Title: CHLRE_12g503500v5 (Golgi apparatus protein 1) in Chlamydomonas reinhardtii

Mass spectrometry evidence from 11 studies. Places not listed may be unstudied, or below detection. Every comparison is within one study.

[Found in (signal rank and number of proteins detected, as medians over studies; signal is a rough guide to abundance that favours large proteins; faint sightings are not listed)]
- cultured cells; #1700 of 2900 (10 studies, middle half 930 to 2000)

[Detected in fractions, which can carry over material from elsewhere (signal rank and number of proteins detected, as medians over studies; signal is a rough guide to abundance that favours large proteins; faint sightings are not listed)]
- cultured cells, extracellular vesicles; #340 of 1400 (1 study)

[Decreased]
- high light for 24 h vs normal light — Chlamydomonas reinhardtii cells grown photoautotrophically in TP medium (strains CC-124, CC-125 and CC-4375 IFT46::YFP) — 5.2× (n=12)